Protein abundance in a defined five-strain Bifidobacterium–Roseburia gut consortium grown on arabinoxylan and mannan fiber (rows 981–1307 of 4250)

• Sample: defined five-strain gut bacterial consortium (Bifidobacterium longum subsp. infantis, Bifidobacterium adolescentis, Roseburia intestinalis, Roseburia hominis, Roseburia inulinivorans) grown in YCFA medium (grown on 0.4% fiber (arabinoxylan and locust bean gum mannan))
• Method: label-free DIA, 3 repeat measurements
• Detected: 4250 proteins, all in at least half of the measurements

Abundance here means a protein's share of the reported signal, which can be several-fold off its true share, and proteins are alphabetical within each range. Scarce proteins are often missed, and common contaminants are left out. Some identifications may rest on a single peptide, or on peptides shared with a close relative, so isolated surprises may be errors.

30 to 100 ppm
gene	accession	name	matched species
A0AAQ2UCS4	A0AAQ2UCS4	Helix-turn-helix conjugative transposon-like domain-containing protein	Roseburia intestinalis
A0AAQ2UEG8	A0AAQ2UEG8	Small, acid-soluble spore protein beta	Roseburia intestinalis
A0AAQ2UH35	A0AAQ2UH35	HTH cro/C1-type domain-containing protein	Roseburia intestinalis
abf2	A0AAQ2UG16	non-reducing end alpha-L-arabinofuranosidase	Roseburia intestinalis
ackA	B7GSX6	Acetate kinase	Bifidobacterium longum
araN	C7G8R2	Arabinose-binding protein	Roseburia intestinalis
arcB_3	C7GA12	Stage 0 sporulation protein A homolog	Roseburia intestinalis
aroB	A0AAQ2Z7G2	3-dehydroquinate synthase	Roseburia intestinalis
asnB	C7G790	asparagine synthase (glutamine-hydrolyzing)	Roseburia intestinalis
aspC_1	A0AAQ2Z6S2	Aminotransferase	Roseburia intestinalis
atpA_2	C7G6L3	V-type ATP synthase alpha chain	Roseburia intestinalis
atpD	B7GTZ3	ATP synthase subunit beta	Bifidobacterium longum
atpE_2	C7G6L4	V-type proton ATPase subunit E	Roseburia intestinalis
BAD_0119	A0ZZL7	Poly(Hydroxyalcanoate) granule associated protein (Phasin)	Bifidobacterium adolescentis
BAD_1098	A1A2E6	Pyridoxamine 5'-phosphate oxidase N-terminal domain-containing protein	Bifidobacterium adolescentis
BAD_1455	A1A3F3	Amine oxidase domain-containing protein	Bifidobacterium adolescentis
bdhA	A0AAQ2UDZ2	NADH-dependent butanol dehydrogenase A	Roseburia intestinalis
birA	C7G5Q0	Bifunctional ligase/repressor BirA	Roseburia intestinalis
Blon_0175	B7GT81	AAA ATPase	Bifidobacterium longum
Blon_0230	B7GTR8	Poly(Hydroxyalcanoate) granule associated protein (Phasin)	Bifidobacterium longum
Blon_0676	B7GPQ1	Unassigned protein	Bifidobacterium longum
Blon_0900	B7GQC0	Glyceraldehyde-3-phosphate dehydrogenase, type I	Bifidobacterium longum
Blon_1696	B7GSU2	O-acetylhomoserine/O-acetylserine sulfhydrylase	Bifidobacterium longum
Blon_1848	B7GTL4	Threonine synthase	Bifidobacterium longum
Blon_1893	B7GTQ8	Glutamine synthetase	Bifidobacterium longum
Blon_1905	B7GU31	Beta-glucosidase	Bifidobacterium longum
Blon_2055	B7GUH3	UPF0237 protein Blon_2055	Bifidobacterium longum
Blon_2241	B7GNE4	Aldehyde-alcohol dehydrogenase	Bifidobacterium longum
Blon_2475	B7GPD4	ABC transporter related	Bifidobacterium longum
brpA	C7G5V5	Biofilm regulatory protein A	Roseburia intestinalis
C0FTZ3	C0FTZ3	ATP synthase subunit c	Roseburia inulinivorans
C0FVR8	C0FVR8	ATP-dependent zinc metalloprotease FtsH	Roseburia inulinivorans
C0FX29	C0FX29	Kanamycin kinase	Roseburia inulinivorans
C0FYI3	C0FYI3	HMGL-like protein	Roseburia inulinivorans
cdaR_3	C7GGC2	Carbohydrate diacid regulator	Roseburia intestinalis
cdd	C7GDF8	Cytidine deaminase	Roseburia intestinalis
coaE	A0AAQ2UGZ7	Dephospho-CoA kinase	Roseburia intestinalis
cobJ	C7GA37	Cobalt-factor III C(17)-methyltransferase	Roseburia intestinalis
cph2_6	C7G730	Diguanylate cyclase (GGDEF) domain protein	Roseburia intestinalis
csm2	C7G6C6	CRISPR system Cms protein Csm2	Roseburia intestinalis
csm3	C7G6C5	CRISPR system Cms endoribonuclease Csm3	Roseburia intestinalis
cspA	C7GAG9	Cold shock protein CspA	Roseburia intestinalis
ctpC_1	A0AAQ2UBX3	Cd(2+)-exporting ATPase	Roseburia intestinalis
cynR_2	A0AAQ2UCD0	HTH-type transcriptional regulator CynR	Roseburia intestinalis
cysE	C7GEZ5	Serine acetyltransferase	Roseburia intestinalis
dagK	C7G5D9	Diacylglycerol kinase	Roseburia intestinalis
dapB	A0AAQ2UD72	4-hydroxy-tetrahydrodipicolinate reductase	Roseburia intestinalis
degA	A0AAQ2UH69	HTH-type transcriptional regulator DegA	Roseburia intestinalis
degS	C7GCL6	Oxygen sensor histidine kinase NreB	Roseburia intestinalis
dnaK	B7GT47	Chaperone protein DnaK	Bifidobacterium longum
engB	G2T1Z8	Probable GTP-binding protein EngB	Roseburia hominis
epsH	A0AAQ2Z6F8	Glycosyltransferase EpsH	Roseburia intestinalis
exoA	A0AAQ2UC91	Exodeoxyribonuclease	Roseburia intestinalis
fadD1	A1A3A7	Acyl-CoA synthetase	Bifidobacterium adolescentis
flgC	C7GBW5	Flagellar basal-body rod protein FlgC	Roseburia intestinalis
flgD	C7GBV5	Basal-body rod modification protein FlgD	Roseburia intestinalis
flhA	A0AAQ2UEC2	Flagellar biosynthesis protein FlhA	Roseburia intestinalis
fliD	C7GBH6	Filament cap protein	Roseburia intestinalis
fliE	C7GBW4	Flagellar hook-basal body complex protein FliE	Roseburia intestinalis
flr_2	C7GA79	Flavin reductase-like protein	Roseburia intestinalis
ftsA	C7GEY0	Cell division protein FtsA	Roseburia intestinalis
ftsH	G2T1X1	ATP-dependent zinc metalloprotease FtsH	Roseburia hominis
fucA	C7GD22	Class II Aldolase and Adducin domain protein	Roseburia intestinalis
fucO	A0AAQ2UCK8	Lactaldehyde reductase	Roseburia intestinalis
fusA	B7GU47	Elongation factor G	Bifidobacterium longum
galM	A0AAQ2Z642	Aldose 1-epimerase	Roseburia intestinalis
gatB	A1A3F5	Aspartyl/glutamyl-tRNA(Asn/Gln) amidotransferase subunit B	Bifidobacterium adolescentis
gidA	C7GCL3	tRNA uridine 5-carboxymethylaminomethyl modification enzyme MnmG	Roseburia intestinalis
glcK_1	A0AAQ2U8M4	Glucokinase	Roseburia intestinalis
glgC	G2T4D5	Glucose-1-phosphate adenylyltransferase	Roseburia hominis
gpmA	B7GUR7	2,3-bisphosphoglycerate-dependent phosphoglycerate mutase	Bifidobacterium longum
groES	B7GNF9	Co-chaperonin GroES	Bifidobacterium longum
gyrB_2	C7GGC1	DNA topoisomerase (ATP-hydrolyzing)	Roseburia intestinalis
hisA	C7GAD9	1-(5-phosphoribosyl)-5-[(5-phosphoribosylamino)methylideneamino]imidazole-4-carboxamide isomerase	Roseburia intestinalis
hisC	C7G5F9	Histidinol-phosphate aminotransferase	Roseburia intestinalis
htrA_1	C7G770	Serine protease Do-like HtrA	Roseburia intestinalis
hyaD_2	C7G779	Glycosyltransferase, group 2 family protein	Roseburia intestinalis
ilvD_2	A0AAQ2UFQ7	Dihydroxy-acid dehydratase	Roseburia intestinalis
ilvG_2	A0AAQ2UGE8	Acetolactate synthase	Roseburia intestinalis
inlA_2	C7G7A8	Internalin-A	Roseburia intestinalis
iscS_3	C7GD48	Aminotransferase, class V	Roseburia intestinalis
ispH	C7GDI0	4-hydroxy-3-methylbut-2-enyl diphosphate reductase	Roseburia intestinalis
kduI	C7G7K5	4-deoxy-L-threo-5-hexosulose-uronate ketol-isomerase	Roseburia intestinalis
ltaE	A0AAQ2UAK1	Low specificity L-threonine aldolase	Roseburia intestinalis
lysS	A1A0C4	Lysine--tRNA ligase	Bifidobacterium adolescentis
malL_3	A0AAQ2UFQ3	Oligo-1,6-glucosidase	Roseburia intestinalis
malQ_2	A0AAQ2UD43	4-alpha-glucanotransferase	Roseburia intestinalis
mcp4_7	A0AAQ2UF33	Methyl-accepting chemotaxis protein 4	Roseburia intestinalis
mcp4_8	C7GBL7	Cache domain protein	Roseburia intestinalis
mcpC_2	A0AAQ2Z622	Methyl-accepting chemotaxis protein McpC	Roseburia intestinalis
mec	C7G5L7	CysO-cysteine peptidase	Roseburia intestinalis
mecA	C7G6M2	Adapter protein MecA 1	Roseburia intestinalis
mgsR	C7G861	Regulatory protein MgsR	Roseburia intestinalis
mltF	C7G8Z0	Membrane-bound lytic murein transglycosylase F	Roseburia intestinalis
mngB_1	A0AAQ2Z555	Mannosylglycerate hydrolase	Roseburia intestinalis
mngB_2	C7GA66	Glycosyl hydrolase family 38 N-terminal domain protein	Roseburia intestinalis
mnmA	A0AAQ2UGD7	tRNA-specific 2-thiouridylase MnmA	Roseburia intestinalis
mog	C7GB17	Molybdenum cofactor synthesis domain protein	Roseburia intestinalis
mraZ	C7G7X8	Transcriptional regulator MraZ	Roseburia intestinalis
mrcA	C7G5B8	Penicillin-binding protein 1A	Roseburia intestinalis
mrnC	A0AAQ2UFJ9	Mini-ribonuclease 3	Roseburia intestinalis
mshA	C7G9I8	D-inositol 3-phosphate glycosyltransferase	Roseburia intestinalis
mtnA	A0AAQ2UEX2	Methylthioribose-1-phosphate isomerase	Roseburia intestinalis
murA	C7G8D4	UDP-N-acetylglucosamine 1-carboxyvinyltransferase	Roseburia intestinalis
murD_2	A0AAQ2Z8J4	UDP-N-acetylmuramoylalanine--D-glutamate ligase	Roseburia intestinalis
murE	C7GD70	UDP-N-acetylmuramoyl-L-alanyl-D-glutamate--2,6-diaminopimelate ligase	Roseburia intestinalis
murF	C7G8P7	UDP-N-acetylmuramoyl-tripeptide--D-alanyl-D-alanine ligase	Roseburia intestinalis
mutS	A0AAQ2UBL6	DNA mismatch repair protein MutS	Roseburia intestinalis
mutS2	C7GG57	Endonuclease MutS2	Roseburia intestinalis
mutX	C7GE04	8-oxo-dGTP diphosphatase	Roseburia intestinalis
nadE_2	C7GBN4	NH(3)-dependent NAD(+) synthetase	Roseburia intestinalis
nadK	C7GCD4	NAD kinase	Roseburia intestinalis
nfo	A0AAQ2UDE5	Probable endonuclease 4	Roseburia intestinalis
ntpB	A0AAQ2U9H6	V-type ATP synthase beta chain	Roseburia intestinalis
panD	A0AAQ2UB08	Aspartate 1-decarboxylase	Roseburia intestinalis
patA_4	C7G752	Aminotransferase	Roseburia intestinalis
pcp	A0AAQ2UC39	Pyrrolidone-carboxylate peptidase	Roseburia intestinalis
pcrA	A0AAQ2UAS5	ATP-dependent DNA helicase	Roseburia intestinalis
pflA	C7G8P0	Pyruvate formate-lyase-activating enzyme	Roseburia intestinalis
pheT	A1A1X5	Phenylalanine--tRNA ligase beta subunit	Bifidobacterium adolescentis
plsC_1	A0AAQ2UAW8	1-acyl-sn-glycerol-3-phosphate acyltransferase	Roseburia intestinalis
polA	A0AAQ2UDW7	DNA polymerase I	Roseburia intestinalis
pomA	A0AAQ2UD37	Chemotaxis protein PomA	Roseburia intestinalis
potA	C7GCE6	Spermidine/putrescine import ATP-binding protein PotA	Roseburia intestinalis
prfB	C7G599	Peptide chain release factor 2	Roseburia intestinalis
prsA3	A0AAQ2UGM6	peptidylprolyl isomerase	Roseburia intestinalis
psuK	C7G9R5	Kinase, PfkB family	Roseburia intestinalis
purR_2	C7G6G7	HTH-type transcriptional repressor PurR	Roseburia intestinalis
queA	C7GDE6	S-adenosylmethionine:tRNA ribosyltransferase-isomerase	Roseburia intestinalis
recU_2	C7G7R5	Holliday junction resolvase RecU	Roseburia intestinalis
RHOM_00840	G2SZP1	GHMP kinase	Roseburia hominis
RHOM_02490	G2T1X6	GlmZ(SRNA)-inactivating NTPase	Roseburia hominis
RHOM_02520	G2T1Y2	Nitrogen regulatory protein P-II	Roseburia hominis
RHOM_02620	G2T002	SPFH domain-containing protein	Roseburia hominis
RHOM_03195	G2T0S9	non-reducing end alpha-L-arabinofuranosidase	Roseburia hominis
RHOM_03455	G2T228	Ferrous iron transport protein B	Roseburia hominis
RHOM_03480	G2T233	HMA domain-containing protein	Roseburia hominis
RHOM_03560	G2T249	ABC transporter	Roseburia hominis
RHOM_04075	G2T0U3	Gluconate 5-dehydrogenase	Roseburia hominis
RHOM_04695	G2T2B4	Cytidylate kinase	Roseburia hominis
RHOM_05420	G2T2I0	Diaminopimelate decarboxylase	Roseburia hominis
RHOM_05505	G2T2J7	3-carboxymuconate cyclase	Roseburia hominis
RHOM_05840	G2SWK3	DUF4867 family protein	Roseburia hominis
RHOM_06050	G2T199	L-ribulose-5-phosphate 4-epimerase	Roseburia hominis
RHOM_06135	G2T1B6	Heat shock protein 90	Roseburia hominis
RHOM_06255	G2T1E0	CSD domain-containing protein	Roseburia hominis
RHOM_06380	G2T1G5	Methylenetetrahydrofolate reductase	Roseburia hominis
RHOM_07005	G2T3E5	Flagellar motor switch protein FliM	Roseburia hominis
RHOM_07050	G2T3F4	Flagellar biosynthesis protein FlhF	Roseburia hominis
RHOM_07070	G2T3F8	Chemotaxis protein CheA	Roseburia hominis
RHOM_07390	G2SWR5	Cytosol non-specific dipeptidase	Roseburia hominis
RHOM_07485	G2SWT4	Sugar ABC transporter substrate-binding protein	Roseburia hominis
RHOM_07525	G2SWU2	Serine-pyruvate aminotransferase	Roseburia hominis
RHOM_07650	G2SWW7	Twitching motility protein PilT	Roseburia hominis
RHOM_07970	G2T1N4	TIGR00266 family protein	Roseburia hominis
RHOM_08000	G2T1P0	Stage 0 sporulation protein A homolog	Roseburia hominis
RHOM_08880	G2T3S3	SH3b domain-containing protein	Roseburia hominis
RHOM_09505	G2SX98	Crotonobetainyl-CoA dehydrogenase	Roseburia hominis
RHOM_09645	G2SXC6	Glutamate synthase, small subunit	Roseburia hominis
RHOM_09695	G2SXL3	dUTP diphosphatase	Roseburia hominis
RHOM_09820	G2SXN8	threonine ammonia-lyase	Roseburia hominis
RHOM_09925	G2SXQ9	UPF0210 protein RHOM_09925	Roseburia hominis
RHOM_10205	G2T358	FeS assembly ATPase SufC	Roseburia hominis
RHOM_10905	G2T403	ATP-dependent DNA helicase	Roseburia hominis
RHOM_11015	G2SXF5	ABC transporter related protein	Roseburia hominis
RHOM_11175	G2SXI7	Stage 0 sporulation protein A homolog	Roseburia hominis
RHOM_11250	G2SXK1	CBS domain-containing protein	Roseburia hominis
RHOM_11465	G2SXX5	Sugar ABC transporter substrate-binding protein	Roseburia hominis
RHOM_11610	G2SY04	Histidine--tRNA ligase	Roseburia hominis
RHOM_11680	G2SY18	Peptidyl-prolyl cis-trans isomerase	Roseburia hominis
RHOM_12610	G2SY42	Flavodoxin/nitric oxide synthase	Roseburia hominis
RHOM_12715	G2SY63	CRISPR-associated protein, Csd2 family	Roseburia hominis
RHOM_13815	G2SYB9	Glycosyltransferase Family 2 candidate b-glycosyltransferase	Roseburia hominis
RHOM_13865	G2SYC9	Methyl-accepting chemotaxis sensory transducer	Roseburia hominis
RHOM_14175	G2T4H4	Aldo/keto reductase	Roseburia hominis
RHOM_14200	G2T4H9	2-hydroxyacid dehydrogenase	Roseburia hominis
RHOM_14315	G2T4K2	Transketolase, C-terminal subunit	Roseburia hominis
RHOM_15140	G2SYN7	CHU large protein candidate polyfunctional acetylxylan esterase/b-xylosidase/A-L-arabinofuranosidase, CBM9 module, glycoside hydrolase family 43 protein and carbohydrate esterase family 6 protein	Roseburia hominis
RHOM_15740	G2T5U6	SCP2 domain-containing protein	Roseburia hominis
RHOM_15890	G2T5X6	Putative hydratase	Roseburia hominis
RHOM_16230	G2SYU1	ABC transporter ATP-binding protein	Roseburia hominis
ribD_1	A0AAQ2Z5S9	Riboflavin biosynthesis protein RibD	Roseburia intestinalis
RIL182_00047	A0AAQ2Z5S3	Secreted protein containing C-terminal beta-propeller domain distantly related to WD-40 repeats	Roseburia intestinalis
RIL182_00106	C7GAQ7	DUF4177 domain-containing protein	Roseburia intestinalis
RIL182_00159	A0AAQ2U8T1	ABC transporter substrate-binding protein	Roseburia intestinalis
RIL182_00228	C7G9T5	MmcQ/YjbR family DNA-binding protein	Roseburia intestinalis
RIL182_00233	C7G9U1	Glycoside hydrolase family 125 protein	Roseburia intestinalis
RIL182_00263	C7G9W7	Dinitrogenase iron-molybdenum cofactor	Roseburia intestinalis
RIL182_00341	A0AAQ2UA96	Fibronectin type-III domain-containing protein	Roseburia intestinalis
RIL182_00501	C7GBD7	Dihydrodipicolinate reductase	Roseburia intestinalis
RIL182_00502	C7GBD8	Toxin-antitoxin system, toxin component, PIN family	Roseburia intestinalis
RIL182_00566	C7GG33	Uncharacterized protein	Roseburia intestinalis
RIL182_00569	C7GG36	Uncharacterized protein	Roseburia intestinalis
RIL182_00622	C7G596	TFIIB-type zinc ribbon-containing protein	Roseburia intestinalis
RIL182_00626	A0AAQ2U8T6	HPt domain-containing protein	Roseburia intestinalis
RIL182_00655	C7G548	Uncharacterized protein	Roseburia intestinalis
RIL182_00658	C7G545	GAPS4 PD-(D/E)XK nuclease domain-containing protein	Roseburia intestinalis
RIL182_00659	C7G544	GAPS4b N-terminal domain-containing protein	Roseburia intestinalis
RIL182_00671	C7GGK3	Thoeris protein ThsB TIR-like domain-containing protein	Roseburia intestinalis
RIL182_00684	C7G9S2	Metal-dependent hydrolase	Roseburia intestinalis
RIL182_00690	C7G9R6	Uncharacterized protein	Roseburia intestinalis
RIL182_00762	C7G9I5	Glycosyltransferase 2-like domain-containing protein	Roseburia intestinalis
RIL182_00839	A0AAQ2Z6A5	ABC transporter, solute-binding protein	Roseburia intestinalis
RIL182_00862	C7GDW1	Acid shock protein	Roseburia intestinalis
RIL182_01031	C7G6N6	TM2 domain protein	Roseburia intestinalis
RIL182_01036	C7G6N1	Uncharacterized protein	Roseburia intestinalis
RIL182_01061	A0AAQ2Z5M7	Thermophilic metalloprotease (M29)	Roseburia intestinalis
RIL182_01090	C7G6H0	1,4-beta-xylanase	Roseburia intestinalis
RIL182_01124	C7G6D1	RNA methyltransferase, TrmH family	Roseburia intestinalis
RIL182_01166	A0AAQ2Z5R9	Subtilin biosynthesis sensor protein SpaK	Roseburia intestinalis
RIL182_01360	C7GFR5	DNA-binding helix-turn-helix protein	Roseburia intestinalis
RIL182_01390	C7GGN1	Diguanylate cyclase (GGDEF) domain protein	Roseburia intestinalis
RIL182_01488	C7GF06	Isopentenyl-diphosphate delta-isomerase	Roseburia intestinalis
RIL182_01634	C7G7Z5	D-ribitol-5-phosphate phosphatase	Roseburia intestinalis
RIL182_01644	C7G7Y1	Phospholipase C/D domain-containing protein	Roseburia intestinalis
RIL182_01659	C7G7W6	Metallo-beta-lactamase domain protein	Roseburia intestinalis
RIL182_01700	C7GC92	Leucine-rich repeat domain-containing protein	Roseburia intestinalis
RIL182_01704	C7GC97	DUF3783 domain-containing protein	Roseburia intestinalis
RIL182_01816	A0AAQ2Z6C4	UPF0291 protein RIL182_01816	Roseburia intestinalis
RIL182_01833	A0AAQ2UCE2	Ribose-5-phosphate isomerase C-terminal domain-containing protein	Roseburia intestinalis
RIL182_01862	C7G7N8	Bacterial group 2 Ig-like protein	Roseburia intestinalis
RIL182_01897	C7G7S5	Radical SAM domain protein	Roseburia intestinalis
RIL182_01898	C7G7S6	Radical SAM-linked protein	Roseburia intestinalis
RIL182_01968	A0AAQ2UCL3	Non-reducing end alpha-L-arabinofuranosidase BoGH43A	Roseburia intestinalis
RIL182_01986	A0AAQ2UCP3	Citrate (Re)-synthase	Roseburia intestinalis
RIL182_02084	C7GDG5	Chemotaxis phosphatase CheX-like domain-containing protein	Roseburia intestinalis
RIL182_02106	C7GDI7	Biotin-requiring enzyme	Roseburia intestinalis
RIL182_02182	A0AAQ2Z6L9	Type III secretion system flagellar brake protein YcgR PilZN domain-containing protein	Roseburia intestinalis
RIL182_02377	C7GA14	Coat F domain protein	Roseburia intestinalis
RIL182_02392	A0AAQ2Z6U7	BIG2 domain-containing protein	Roseburia intestinalis
RIL182_02583	C7GHK4	MazG nucleotide pyrophosphohydrolase domain protein	Roseburia intestinalis
RIL182_02671	A0AAQ2Z7Y5	Uncharacterized protein	Roseburia intestinalis
RIL182_02686	C7GD75	inorganic diphosphatase	Roseburia intestinalis
RIL182_02687	C7GD76	Uncharacterized protein	Roseburia intestinalis
RIL182_02750	A0AAQ2UFR2	Ankyrin repeat protein	Roseburia intestinalis
RIL182_02760	A0AAQ2UD69	Knr4/Smi1-like domain-containing protein	Roseburia intestinalis
RIL182_02899	C7GAH4	Uncharacterized protein	Roseburia intestinalis
RIL182_02947	C7GAB5	DegV domain-containing protein	Roseburia intestinalis
RIL182_03038	A0AAQ2Z8K2	YlbF family regulator	Roseburia intestinalis
RIL182_03059	C7GD63	Acetyltransferase, GNAT family	Roseburia intestinalis
RIL182_03086	C7GEX8	UPF0237 protein RIL182_03086	Roseburia intestinalis
RIL182_03114	A0AAQ2UEU2	Flagellar hook-associated protein 2 C-terminal domain-containing protein	Roseburia intestinalis
RIL182_03118	C7G6V8	Uncharacterized protein	Roseburia intestinalis
RIL182_03213	C7G767	Replication-associated recombination protein A	Roseburia intestinalis
RIL182_03223	C7G778	DNA-directed RNA polymerase subunit M	Roseburia intestinalis
RIL182_03259	C7G7B7	DUF1653 domain-containing protein	Roseburia intestinalis
RIL182_03270	A0AAQ2UD67	Uncharacterized protein	Roseburia intestinalis
RIL182_03335	C7GF28	Uncharacterized protein	Roseburia intestinalis
RIL182_03463	C7G8D7	3'3'-cGAMP-specific phosphodiesterase 2	Roseburia intestinalis
RIL182_03485	A0AAQ2Z8Z0	Uncharacterized protein	Roseburia intestinalis
RIL182_03492	C7G8A3	ABC transporter ATP-binding protein	Roseburia intestinalis
RIL182_03531	C7G863	Acetyltransferase	Roseburia intestinalis
RIL182_03630	C7GD26	Glycoside-hydrolase family GH114 TIM-barrel domain-containing protein	Roseburia intestinalis
RIL182_03646	A0AAQ2Z899	DUF6487 domain-containing protein	Roseburia intestinalis
RIL182_03856	C7G5P9	Uncharacterized protein	Roseburia intestinalis
RIL182_03879	C7G5S2	SCP2 domain-containing protein	Roseburia intestinalis
RIL182_03993	C7G8V0	Peptidase, U32 family	Roseburia intestinalis
rimM	A0AAQ2Z7K8	Ribosome maturation factor RimM	Roseburia intestinalis
rlmH	C7GE68	Ribosomal RNA large subunit methyltransferase H	Roseburia intestinalis
rlmI	C7GB40	Ribosomal RNA large subunit methyltransferase I	Roseburia intestinalis
rlmK	C7GD09	Ribosomal RNA large subunit methyltransferase K	Roseburia intestinalis
rlmL_2	C7G6R5	Ribosomal RNA large subunit methyltransferase L	Roseburia intestinalis
rnj	G2T2J3	Ribonuclease J	Roseburia hominis
rnr	A0AAQ2UCB7	Ribonuclease R	Roseburia intestinalis
ROSEINA2194_01484	C0FRX3	Phosphoglucomutase	Roseburia inulinivorans
ROSEINA2194_01755	C0FSN9	Sporulation protein YtfJ	Roseburia inulinivorans
rpe	A0AAQ2UCQ7	Ribulose-phosphate 3-epimerase	Roseburia intestinalis
rplB	B7GND7	Large ribosomal subunit protein uL2	Bifidobacterium longum
rplE	B7GNC8	Large ribosomal subunit protein uL5	Bifidobacterium longum
rplF	B7GNC5	Large ribosomal subunit protein uL6	Bifidobacterium longum
rplGA	A0AAQ2UCU1	Ribosomal protein YlxQ	Roseburia intestinalis
rplI	B7GTS5	Large ribosomal subunit protein bL9	Bifidobacterium longum
rplM	B7GNE8	Large ribosomal subunit protein uL13	Bifidobacterium longum
rplO	B7GNC1	Large ribosomal subunit protein uL15	Bifidobacterium longum
rplP	B7GND3	Large ribosomal subunit protein uL16	Bifidobacterium longum
rplR	B7GNC4	Large ribosomal subunit protein uL18	Bifidobacterium longum
rplS	B7GN35	Large ribosomal subunit protein bL19	Bifidobacterium longum
rplT	B7GQC4	Large ribosomal subunit protein bL20	Bifidobacterium longum
rplV	B7GND5	Large ribosomal subunit protein uL22	Bifidobacterium longum
rpmA	B7GNK2	Large ribosomal subunit protein bL27	Bifidobacterium longum
rpmF	B7GN16	Large ribosomal subunit protein bL32	Bifidobacterium longum
rpsD	B7GSB1	Small ribosomal subunit protein uS4	Bifidobacterium longum
rpsI	B7GNE7	Small ribosomal subunit protein uS9	Bifidobacterium longum
rpsL	B7GU49	Small ribosomal subunit protein uS12	Bifidobacterium longum
rsfS	G2SWV1	Ribosomal silencing factor RsfS	Roseburia hominis
rsgA	C7GGW4	Small ribosomal subunit biogenesis GTPase RsgA	Roseburia intestinalis
rsmH	G2SX40	Ribosomal RNA small subunit methyltransferase H	Roseburia hominis
rspR_1	C7GH83	FCD domain protein	Roseburia intestinalis
sigD	C7GBS9	RNA polymerase sigma factor	Roseburia intestinalis
smc_3	A0AAQ2Z627	Chromosome partition protein Smc	Roseburia intestinalis
smc_5	A0AAQ2UEI3	Chromosome partition protein Smc	Roseburia intestinalis
speE	G2T2H1	Polyamine aminopropyltransferase	Roseburia hominis
spoVG_5	C7G8C5	Putative septation protein SpoVG	Roseburia intestinalis
srrA_6	A0AAQ2UE19	Stage 0 sporulation protein A homolog	Roseburia intestinalis
stp_1	C7GGW2	Protein phosphatase 2C	Roseburia intestinalis
sunS_1	A0AAQ2Z5B1	SPBc2 prophage-derived glycosyltransferase SunS	Roseburia intestinalis
tagA	C7G791	Glycosyltransferase, WecB/TagA/CpsF family	Roseburia intestinalis
tagH_3	C7G9E4	ABC transporter, ATP-binding protein	Roseburia intestinalis
tarA	C7G5A7	Glycosyltransferase, WecB/TagA/CpsF family	Roseburia intestinalis
tcdA	C7GBN3	ThiF family protein	Roseburia intestinalis
tgt	C7GAE7	Queuine tRNA-ribosyltransferase	Roseburia intestinalis
thiN	A0AAQ2UA88	Thiamine diphosphokinase	Roseburia intestinalis
tig	B7GSV7	Trigger factor	Bifidobacterium longum
tkt	A1A1M7	Transketolase	Bifidobacterium adolescentis
tlyA	A0AAQ2UE94	Hemolysin A	Roseburia intestinalis
trmE	C7GCL2	tRNA modification GTPase MnmE	Roseburia intestinalis
trxA_1	C7G5M0	Thioredoxin	Roseburia intestinalis
tsaB	A0AAQ2UD95	tRNA threonylcarbamoyladenosine biosynthesis protein TsaB	Roseburia intestinalis
ttdB	A0AAQ2Z987	L(+)-tartrate dehydratase subunit beta	Roseburia intestinalis
tvaI	A0AAQ2UHP4	Neopullulanase 1	Roseburia intestinalis
ung	C7G6V5	Uracil-DNA glycosylase	Roseburia intestinalis
uppS	A0AAQ2Z7P2	Isoprenyl transferase	Roseburia intestinalis
uvrA	G2T5B5	UvrABC system protein A	Roseburia hominis
uxaC	A0AAQ2Z7C4	Uronate isomerase	Roseburia intestinalis
walR_4	C7GEH6	Stage 0 sporulation protein A homolog	Roseburia intestinalis
whiA	C7G5E1	Probable cell division protein WhiA	Roseburia intestinalis
yedF	C7GB18	Selenium metabolism protein YedF	Roseburia intestinalis
yeiR_1	C7GF73	CobW/P47K family protein	Roseburia intestinalis
yfiH	C7GGF5	Purine nucleoside phosphorylase	Roseburia intestinalis
yhdN_1	C7G7C1	General stress protein 69	Roseburia intestinalis
yhdN_2	C7GBN7	General stress protein 69	Roseburia intestinalis
ytrA_4	C7GGD5	HTH-type transcriptional repressor YtrA	Roseburia intestinalis
ytrB_1	C7GB34	ABC transporter ATP-binding protein YtrB	Roseburia intestinalis
ywaC_4	C7GDT4	GTP pyrophosphokinase YwaC	Roseburia intestinalis
ywlC	C7G5G6	Threonylcarbamoyl-AMP synthase	Roseburia intestinalis
ywle	C7G5G7	Low molecular weight phosphotyrosine protein phosphatase	Roseburia intestinalis
zapA	C7G7G3	Cell division protein ZapA	Roseburia intestinalis